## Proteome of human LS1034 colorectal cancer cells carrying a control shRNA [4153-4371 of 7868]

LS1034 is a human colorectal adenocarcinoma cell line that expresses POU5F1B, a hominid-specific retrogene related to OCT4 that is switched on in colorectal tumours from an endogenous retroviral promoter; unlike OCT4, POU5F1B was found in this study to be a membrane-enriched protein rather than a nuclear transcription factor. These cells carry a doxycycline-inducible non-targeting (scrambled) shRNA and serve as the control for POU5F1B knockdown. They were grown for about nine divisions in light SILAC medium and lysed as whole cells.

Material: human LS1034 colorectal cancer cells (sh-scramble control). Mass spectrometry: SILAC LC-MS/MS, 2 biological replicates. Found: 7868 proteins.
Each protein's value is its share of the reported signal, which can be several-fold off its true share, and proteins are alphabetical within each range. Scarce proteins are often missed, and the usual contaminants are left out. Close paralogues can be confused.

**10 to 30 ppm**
ACE
AGFG1
AIDA
ALG9
ARMH3
ASAP2
ASCC2
ATE1
ATF7IP
ATG4B
ATRN
AURKA
B3GNT3
BACC1
BCL9L
BCR
BMP2K
BUD13
C19orf53
C1GALT1C1
CAMSAP1
CASP7
CCDC59
CFL2
CGAS
CHAF1A
CHMP6
CIAO2A
CIAO2B
CLCN7
CMC2
CNBP
CNNM3
CNOT11
COQ8A
CPSF4
CRLF3
CWC15
DCAF11
DCAKD
DENND10/DENND10P1
DMAC2L
DNAAF5
DNAJB6
DOCK9
DPP8
E2F4
ECM1
ELOA
ELP4
EMC10
EMSY
EOGT
ERBB3
EXOSC5
EXOSC9
EXT2
FASTKD1
FBXL6
GATD1
GCSH
GGA1
GGPS1
GLA
GLE1
GLRX
GLUL
GOLPH3
GPCPD1
GPKOW
GPR162
GPSM2
GPX4
GSTT2B/GSTT2
GUK1
HAUS5
HAX1
HDAC6
HECTD3
HMCES
HYPK
IAH1
IL13RA1
IREB2
IRGQ
ISCU
ISOC2
ITGB5
IVNS1ABP
JAK1
KCTD5
KDM5A
KIN
KRI1
KTI12
LAMA3
LMTK2
MAEA
MAN2B2
MAP2K4
MAPK8
MARCHF5
MBNL1
MIX23
MNAT1
MPDU1
MRM3
MRPL28
MRPL41
MT-ND2
NAGLU
NCDN
NCK1
NCKIPSD
NDUFS7
NECAP2
NEDD1
NEPRO
NOL9
NT5C
NT5DC3
NUDT4
NUDT8
NUP35
OXSM
PAK1IP1
PC
PDCD2L
PDLIM2
PHF3
PHYH
PIK3C2B
PLEKHF1
PNKD
PNPLA4
POGZ
POLR2L
PPOX
PPP1R14D
PPP3R1
PQBP1
PRP4K
PSMG3
PTAR1
PTK6
PTRH1
PUDP
RABEP1
RANBP9
RASA1
RBCK1
RBM5
RBX1
RDH13
REEP6
RETREG3
RHOF
RIMOC1
RIOK2
RIOX1
RNF25
ROMO1
RPL22L1
RRAS2
RTN4IP1
RWDD1
SCAF1
SCD
SELENOO
SELENOS
SERPINB8
SETD1A
SETDB1
SHB
SIRT6
SLC41A3
SMC6
SNF8
SNX15
SPAG1
SPAG5
STAP2
STAT5B/STAT5A
STYXL2
SURF2
TAF4
TAF7
TANC1
TBC1D17
TGM2
TIA1
TIMM21
TIMM29
TK1
TMBIM6
TMEM41A
TMLHE
TMSB4X/TMSB10
TNIP1
TOPBP1
TRIM4
TSPAN15
TSTD1
TTC38
UBE4B
UBR2
USP25
UTP23
WDR13
WDR44
WDR45B
XPO6
YEATS4
YIPF4
YIPF5
ZC3H7B
ZMYM3
ZNF280C
ZNFX1